**Get4 (Golgi to ER traffic protein 4 homolog) in Mus musculus**

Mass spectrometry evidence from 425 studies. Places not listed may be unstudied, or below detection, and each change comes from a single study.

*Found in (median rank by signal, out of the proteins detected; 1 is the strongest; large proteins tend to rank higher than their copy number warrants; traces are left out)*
  midbrain: no. 1000 of 5100 (1 study)
  Neuro-2a cells: no. 1200 of 6900 (3 studies, 1000 to 2400)
  nucleus pulposus: no. 1000 of 4300 (1 study)
  mini-oocytes: no. 1300 of 6000 (1 study)
  spermatogonia: no. 1500 of 7300 (1 study)
  thoracic aorta: no. 1600 of 7900 (1 study)
  round spermatids: no. 1400 of 6100 (2 studies, 1200 to 1700)
  MEF cells: no. 1300 of 5100 (1 study)
  embryo: no. 1400 of 5400 (2 studies, 1200 to 1700)
  forebrain excitatory neurons: no. 1300 of 4700 (1 study)
  activated splenocytes: no. 1400 of 5000 (1 study)
  C2C12 myotubes: no. 1200 of 3800 (3 studies, 1000 to 4200)
  full-grown oocytes: no. 1300 of 3800 (2 studies, 870 to 1600)
  head: no. 1600 of 5800 (1 study)
  testis: no. 1700 of 6600 (6 studies, 390 to 3200)
  pancreatic epithelial cells: no. 1500 of 5400 (1 study)
  neural stem cells: no. 1600 of 6000 (2 studies, 1200 to 2100)
  cardiac outflow tract: no. 1700 of 6200 (1 study)
  Pfa1 cells: no. 1400 of 4100 (1 study)
  Pfa1 embryonic fibroblasts: no. 990 of 1900 (1 study)
  Hepa 1-6 cells: no. 1800 of 6100 (2 studies, 1300 to 2200)
  small cell lung cancer cells: no. 1700 of 5700 (1 study)
  primary neurons: no. 2200 of 9200 (1 study)
  hepatoma cells: no. 2200 of 8600 (1 study)
  muscle-tendon junction: no. 1400 of 3400 (1 study)
  bEnd.3 cells: no. 1800 of 5300 (2 studies, 1400 to 2100)
  lung adenocarcinoma cells: no. 1900 of 5500 (1 study)
  intestinal epithelial cells: no. 2100 of 7300 (1 study)
  dorsal root ganglion: no. 2200 of 7900 (3 studies, 1800 to 2700)
  3T3-L1 adipocytes: no. 1400 of 3000 (1 study)
  cortical GFP-negative cells: no. 1700 of 4700 (1 study)
  tendon: no. 1500 of 3600 (1 study)
  spermatocytes: no. 2100 of 7000 (1 study)
  gastruloids: no. 1800 of 5000 (1 study)
  sperm: no. 1700 of 4200 (3 studies, 1500 to 1800)
  calvarial osteoblasts: no. 1900 of 4800 (1 study)
  embryonic fibroblasts: no. 2200 of 6400 (20 studies, middle half 1700 to 2700)
  reticulocytes: no. 1200 of 2000 (1 study)
  neuroblastoma tumor: no. 2500 of 8200 (2 studies, 2400 to 2600)
  mammary tumor cells: no. 1400 of 2700 (1 study)
  oocytes and preimplantation embryos: no. 1400 of 2600 (1 study)
  2-cell embryo: no. 1300 of 2200 (1 study)
  cortex: no. 2100 of 5400 (2 studies, 1700 to 2400)
  fetal liver HSPCs: no. 1700 of 3800 (1 study)
  N9 microglia: no. 2200 of 6300 (1 study)
  heart left ventricle: no. 2000 of 5000 (3 studies, 1800 to 2700)
  cortical astrocytes: no. 2300 of 6500 (1 study)
  NCU10K cells: no. 1700 of 3600 (1 study)
  CD8+ T cells: no. 2300 of 6700 (11 studies, middle half 2100 to 3000)
  cultured microglia: no. 2400 of 7000 (1 study)
  granulosa cells: no. 1600 of 3200 (1 study)
  spleen: no. 2600 of 8100 (7 studies, 2100 to 4300)
  neocortex: no. 2100 of 5100 (1 study)
  LLC cells: no. 2200 of 5500 (1 study)
  C2C12 cells: no. 2300 of 6100 (2 studies, 1800 to 2800)
  NSC-34 cells: no. 2300 of 6300 (1 study)
  lens: no. 1600 of 3100 (2 studies, 1500 to 1800)
  cytotoxic T cells: no. 2400 of 6600 (5 studies, 2100 to 4100)
  Paneth cells (Mus musculus with Salmonella enterica): no. 2000 of 4600 (1 study)
  retina: no. 2200 of 5400 (6 studies, 1800 to 3100)
  anterior presomitic mesoderm: no. 2600 of 7500 (1 study)
  embryonic stem cells: no. 2100 of 5000 (23 studies, middle half 1400 to 2600)
  CLU177 cells: no. 2000 of 4100 (1 study)
  pre-B cells: no. 1700 of 3000 (2 studies)
  oocytes: no. 1900 of 3700 (3 studies, 1500 to 2900)
  brainstem: no. 2200 of 5000 (2 studies)
  pancreatic cancer cells: no. 2600 of 7100 (1 study)
  somites: no. 2700 of 7500 (1 study)
  GT1-7 cells: no. 1900 of 3700 (1 study)
  hypothalamus: no. 2500 of 6300 (5 studies, 1500 to 2800)
  T cells: no. 2700 of 7400 (1 study)
  IMG microglial cells: no. 2800 of 7700 (2 studies)
  NIH-3T3 cells: no. 2200 of 4900 (5 studies, 1700 to 3600)
  MPC3 cells: no. 1600 of 2500 (1 study)
  ovary: no. 2700 of 6900 (2 studies, 2000 to 3300)
  cortical cultures (Mus musculus with Human alphaherpesvirus 1): no. 2100 of 4100 (1 study)
  AML12 cells: no. 2100 of 4100 (3 studies, 1500 to 2400)
  paw skin: no. 2700 of 6900 (2 studies, 2600 to 2800)
  LM3 cells: no. 2500 of 5800 (1 study)
  iKras PDAC cells: no. 2300 of 5100 (1 study)
  bone marrow-derived macrophages: no. 2600 of 6300 (5 studies, 1500 to 3700)
  visceral adipose tissue: no. 2600 of 6300 (2 studies, 2100 to 3100)
  Paneth cells: no. 2200 of 4600 (1 study)
  cerebral cortex: no. 2700 of 6600 (9 studies, middle half 2600 to 3100)
  thalamus: no. 3100 of 8800 (1 study)
  pluripotent stem cells: no. 2800 of 7000 (1 study)
  naive CD4+ T cells: no. 2100 of 3800 (1 study)
  corpus callosum: no. 2400 of 5100 (2 studies, 2200 to 2700)
  posterior presomitic mesoderm: no. 2900 of 7400 (1 study)
  MutuDC cells: no. 2700 of 6400 (1 study)
  brown adipose tissue: no. 2400 of 5000 (6 studies, 1700 to 3700)
  muscle stem cells: no. 2600 of 5900 (2 studies, 2000 to 3200)
  skin fibroblasts: no. 2500 of 5400 (1 study)
  gonadal adipose tissue: no. 2700 of 6400 (1 study)
  activated CD4+ T cells: no. 2300 of 4600 (2 studies, 2300 to 2400)
  heart: no. 2400 of 4800 (14 studies, middle half 2200 to 2700)
  BV-2 cells: no. 2700 of 6200 (3 studies, 2200 to 2900)
  subcutaneous adipose tissue: no. 2700 of 6200 (2 studies, 2100 to 3300)
  MII oocytes: no. 2500 of 5200 (3 studies, 1500 to 3300)
  B16 cells: no. 2600 of 5600 (1 study)
  lung: no. 2900 of 7000 (9 studies, middle half 2400 to 3100)
  blastocyst: no. 2500 of 5100 (2 studies, 2200 to 2800)
  primary myoblasts: no. 2700 of 6000 (1 study)
  stomach: no. 3100 of 7700 (3 studies, 2600 to 3300)
  blood progenitor cells: no. 3200 of 8300 (1 study)
  kidney medullary cells: no. 2300 of 4200 (1 study)
  bone marrow: no. 3100 of 7600 (2 studies, 2400 to 3800)
  brain: no. 2800 of 6000 (29 studies, middle half 2100 to 3200)
  inhibitory forebrain neurons: no. 2200 of 3800 (1 study)
  hippocampus: no. 2600 of 5300 (24 studies, middle half 2100 to 3200)
  podocytes: no. 3100 of 7400 (1 study)
  dentate gyrus granule cell layer: no. 2200 of 3700 (1 study)
  hippocampal CA pyramidal cell layer: no. 2200 of 3800 (1 study)
  pancreatic islets: no. 3100 of 7200 (4 studies, 1800 to 3400)
  immortalized macrophages: no. 2600 of 4900 (1 study)
  RAW264.7 cells: no. 2800 of 5700 (2 studies, 1800 to 3800)
  morula: no. 2400 of 4300 (2 studies, 1700 to 3100)
  adipose tissue: no. 3000 of 6500 (1 study)
  epididymal white adipose tissue: no. 2800 of 5500 (4 studies, 830 to 3900)
  left ventricle: no. 2600 of 5000 (2 studies, 1800 to 3500)
  left atrium: no. 2700 of 5300 (2 studies, 1600 to 3800)
  cortical cultures: no. 2400 of 4200 (1 study)
  activated B cells: no. 3300 of 7800 (2 studies, 2600 to 4000)
  hematopoietic progenitor cells: no. 3100 of 6600 (1 study)
  soleus muscle: no. 2600 of 4800 (3 studies, 2400 to 2900)
  cerebellum: no. 3000 of 6300 (6 studies, 1800 to 4200)
  colon: no. 3600 of 8800 (3 studies, 3500 to 4800)
  small intestine: no. 2900 of 6000 (2 studies, 2700 to 3200)
  bone marrow neutrophils: no. 2400 of 4100 (2 studies, 2400 to 2500)
  fibroblasts: no. 3000 of 6400 (2 studies, 2100 to 4000)
  cortical neurons: no. 3000 of 6000 (5 studies, 2300 to 5700)
  prefrontal cortex: no. 3000 of 6200 (3 studies, 2800 to 3300)
  MIN6 cells: no. 2900 of 5600 (2 studies, 2000 to 3800)
  sciatic nerve: no. 3200 of 7000 (3 studies, 2600 to 3800)
  Th17 cells: no. 2600 of 4600 (2 studies, 1900 to 3300)
  CD4+ T cells: no. 3000 of 5900 (4 studies, 2400 to 3600)
  astrocytes: no. 3100 of 6200 (1 study)
  late 1-cell embryo: no. 2800 of 5200 (2 studies, 2700 to 3000)
  CGR8 cells: no. 3000 of 6000 (1 study)
  skeletal muscle: no. 2600 of 4200 (6 studies, 1600 to 4000)
  late 2-cell embryo: no. 2900 of 5200 (2 studies, 2800 to 3000)
  striatum: no. 3100 of 6100 (6 studies, 1200 to 4000)
  Th2 cells: no. 3400 of 7100 (1 study)
  spinal cord neural stem cells: no. 2900 of 5400 (1 study)
  nucleus accumbens: no. 2900 of 5400 (1 study)
  subcutaneous white adipose tissue: no. 3100 of 6100 (3 studies, 2700 to 4400)
  quadriceps muscle: no. 2700 of 4700 (2 studies, 2600 to 2900)
  liver: no. 3100 of 5800 (36 studies, middle half 2700 to 3800)
  tenocytes: no. 3200 of 6200 (1 study)
  natural killer cells: no. 2700 of 4600 (2 studies, 2400 to 3000)
  embryo head: no. 3500 of 7400 (1 study)
  diaphragm: no. 3200 of 6100 (1 study)
  T-cell blasts: no. 2600 of 4100 (1 study)
  bone marrow pro/pre-B cells: no. 2700 of 4200 (1 study)
  immortalized bone marrow-derived macrophages: no. 3000 of 5100 (3 studies, 2800 to 3700)
  lung tumor: no. 3100 of 5500 (1 study)
  preosteoclasts: no. 3100 of 5600 (1 study)
  glomeruli: no. 4100 of 9700 (1 study)
  gastrocnemius muscle: no. 2900 of 4700 (2 studies, 2700 to 3000)
  forebrain: no. 3700 of 7600 (1 study)
  spinal cord stem cell cultures: no. 2900 of 4900 (1 study)
  cultured hippocampal neurons: no. 2800 of 4400 (1 study)
  kidney tubules: no. 3400 of 6600 (1 study)
  lung neutrophils: no. 2700 of 4200 (1 study)
  intestine: no. 3800 of 8000 (1 study)
  dentate gyrus: no. 2900 of 4700 (1 study)
  pancreas: no. 3700 of 7400 (2 studies, 3000 to 4400)
  retinal progenitor cells: no. 3000 of 4700 (1 study)
  γδT17 cells: no. 3400 of 6100 (1 study)
  spinal cord macrophages: no. 4000 of 8400 (1 study)
  hippocampal neurons: no. 3700 of 7300 (2 studies, 3400 to 4000)
  kidney: no. 3600 of 6600 (12 studies, middle half 3300 to 4000)
  gonadal white adipocytes: no. 3800 of 7600 (1 study)
  Hoxb8 progenitor cells: no. 3000 of 4800 (1 study)
  Ba/F3 cells: no. 3200 of 5300 (2 studies, 2500 to 3900)
  thymus: no. 4000 of 7800 (3 studies, 2300 to 4500)
  lymph node T cells: no. 3800 of 7000 (1 study)
  frontal cortex: no. 3400 of 5400 (2 studies, 2700 to 4100)
  pericytes: no. 3300 of 5000 (1 study)
  large intestine: no. 3900 of 7300 (1 study)
  BMA3.1A7 cells: no. 3500 of 5500 (1 study)
  peritoneal macrophages: no. 3900 of 6800 (1 study)
  cancer-associated fibroblasts: no. 3500 of 5500 (1 study)
  jejunum: no. 4200 of 7600 (2 studies, 3600 to 4700)
  B16-F10 cells: no. 4100 of 7400 (1 study)
  spleen B cells: no. 3700 of 5900 (2 studies)
  liver sinusoidal endothelial cells: no. 3900 of 6500 (1 study)
  MH22a cells: no. 3900 of 6300 (1 study)
  microglia: no. 3900 of 6300 (5 studies, 3200 to 4500)
  lung fibroblasts: no. 4200 of 7100 (1 study)
  mIMCD3 cells: no. 3700 of 5400 (1 study)
  AML cells: no. 3800 of 5600 (1 study)
  blood myeloid cells: no. 4000 of 6000 (1 study)
  B cells: no. 4000 of 6000 (1 study)
  ML-1 cells: no. 4400 of 7100 (1 study)
  neural retina: no. 4200 of 6200 (2 studies, 3500 to 4900)
  splenic red pulp macrophages: no. 4500 of 6400 (1 study)
  brain endothelial cells: no. 4900 of 7200 (1 study)
  kidney glomerulus: no. 5500 of 8800 (1 study)
  hepatocytes: no. 5100 of 7700 (2 studies, 5000 to 5200)

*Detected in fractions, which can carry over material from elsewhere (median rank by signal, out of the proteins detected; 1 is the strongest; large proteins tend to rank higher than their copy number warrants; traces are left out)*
  bone marrow, cytoplasm: no. 1300 of 7300 (1 study)
  small intestinal epithelial cells, cytosol: no. 1300 of 4900 (1 study)
  brain endothelial cells, extracellular vesicles: no. 1400 of 4900 (1 study)
  cortical neuron neurites, neurites: no. 1300 of 4500 (1 study)
  hippocampus, cytosol: no. 1800 of 7800 (1 study)
  cerebral cortex, cytosol: no. 2000 of 8200 (1 study)

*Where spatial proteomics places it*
  cytosol: kidney
  cytoplasm: liver

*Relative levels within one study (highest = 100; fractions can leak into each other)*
  BV-2 cells 100, cultured microglia 75, microglia 20
  brain 100, small intestine 98, bone marrow 93, spleen 87, down to large intestine 48
  fractions of neural stem cells: cytosol 100, whole 76, nucleus 30
  fractions of 4T1 cells: blebbisomes 100, large extracellular vesicles 79, small extracellular vesicles 42, 2800 g pellet 29, down to motile vesicles 18

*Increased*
  LPS + IL-4 stimulation vs naive, in primary B cells from mouse lymph nodes, activated in culture: 2.4x (n=3)
  LPS and IL-4 (24 h) vs naive, in CD19+ B cells sorted from lymph nodes of adult C57BL/6 mice: 1.8x (n=3)
  anti-CD40 (40 h) vs naive, in B cells purified from lymph nodes of adult C57BL/6 mice: 1.6x (n=3)
  anti-CD40 + IL-4 (40 h) vs naive, in B cells purified from lymph nodes of adult C57BL/6 mice: 1.7x (n=3)
  anti-IgM (40 h) vs naive, in B cells purified from lymph nodes of adult C57BL/6 mice: 2.5x (n=3)
  anti-IgM + anti-CD40 (40 h) vs naive, in B cells purified from lymph nodes of adult C57BL/6 mice: 2.5x (n=3); this study has 2 more such comparisons
  CD3/CD28 stimulation for 48 h vs not stimulated, Foxk1 knockout, in CD8+ T cells from wild-type mice: 2.3x (n=4)
  wild-type C. rodentium-attached cells (6 dpi) vs uninfected, in EpCAM+ colonic epithelial cells sorted from distal colon of C57BL/6 mice: 1.7x (n=3)
  CRM12 C. rodentium-attached cells (6 dpi) vs uninfected, in EpCAM+ colonic epithelial cells sorted from distal colon of C57BL/6 mice: 1.5x (n=3)
  C. rodentium-attached vs non-attached cells, CRM12 infection at 6 dpi, in EpCAM+ colonic epithelial cells sorted from distal colon of C57BL/6 mice: 1.5x (n=3)
  day 3 vs day 0 of reprogramming, CYLD-deficient, in mouse embryonic fibroblasts and early iPSC colonies during reprogramming with Yamanaka factors: 1.5x (n=3)
  LPS (24 h) vs untreated, in MARCKS knockout cells, in immortalized mouse macrophages with CRISPR MARCKS knockout: 1.6x (n=3)
  hepatocyte-specific Atg7 knockout vs control, in cytoplasmic fraction of livers from 3-month-old C57BL/6 mice: 2.7x
  hepatocyte Atg7 knockout with p62 S351A vs control, in cytoplasmic fraction of livers from 3-month-old C57BL/6 mice: 2.4x
  hepatocyte Atg7 knockout with p62 T352A vs control, in cytoplasmic fraction of livers from 3-month-old C57BL/6 mice: 1.6x
  old (24 months) vs young (3 months), in whole lung of C57BL/6 mice: quantified only in old (n=4)
  APP NL-G-F knock-in vs wild type, 12 months old, in CD11b-positive microglia isolated from cerebrum of mice: 1.5x (n=3)
  valinomycin vs vehicle, in mouse NIH-3T3 fibroblasts: quantified only in Valinomycin (n=3)

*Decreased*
  CYLD-deficient vs wild-type, day 4 of reprogramming, in mouse embryonic fibroblasts and early iPSC colonies during reprogramming with Yamanaka factors: 1.6x (n=3)
  NPLC0393 vs no NPLC0393, both with CCl4, in liver of male C57BL/6 mice: 1.3x (n=3)
  p62 T352A knock-in vs p62 wild type, both with hepatocyte Atg7 knockout, in cytoplasmic fraction of livers from 3-month-old C57BL/6 mice: 1.7x
  4F mini-oocytes (day 21) vs in vivo fully grown oocytes, in oocyte-like cells (mini-oocytes) induced in culture from mouse embryonic stem cells vs fully grown oocytes collected from ovaries of mice: 1.8x (n=3)
  4 weeks vs 1 week of age, in spleen of C57BL/6J mice: 1.6x (n=10)
  NHWD870 (4 mg/kg, 3 weeks) vs untreated, in testis of six-week-old male C57 mice: 1.3x (n=3)

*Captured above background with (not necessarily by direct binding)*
  CD5-OST pull-down vs wild-type control pull-down, not stimulated, in Strep-Tactin pull-downs from short-term expanded primary CD4+ T cells of mice: 3.6x (n=3)
  FLAG-Eif4a2 PTC pull-down vs empty FLAG vector, in anti-FLAG pull-downs from Eif4a2-knockout mouse embryonic stem cells: quantified only in Eif4a2 PTC (n=3)
  Avi-PLEKHS1 pull-down vs untagged control pull-down, Pten wild type, in streptavidin pull-downs from prostate of mice: 3x (n=2)
  Anxa1-Cre APEX2 pull-down vs Cre-negative control, Lrrk2 G2019S vehicle, in streptavidin pull-downs of APEX2-biotinylated proteins from the substantia nigra pars compacta of adult mice with Anxa1-Cre-targeted dopamine neurons: quantified only in G2019S vehicle (n=3)

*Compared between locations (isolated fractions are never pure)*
  MoVes vs large EVs, in extracellular vesicles from mouse 4T1 breast cancer cells: 5.1x lower (n=3)
  kidney vs brain, in Mus musculus: 2.5x lower (n=2)
  kidney vs liver, ZT4, in Mus musculus nuclear extract: 3.2x higher (n=3)
  kidney vs liver, ZT10, in Mus musculus nuclear extract: 1.9x higher (n=3)
  liver vs brain, in Mus musculus: 1.9x lower (n=2)
  nucleus vs whole cell input, in mouse neural stem cells: 2.5x lower (n=4)
  nucleus vs cytosol, in mouse neural stem cells: 3.4x lower (n=4)
  thymus vs spleen, in Mus musculus: 2.6x higher (n=3)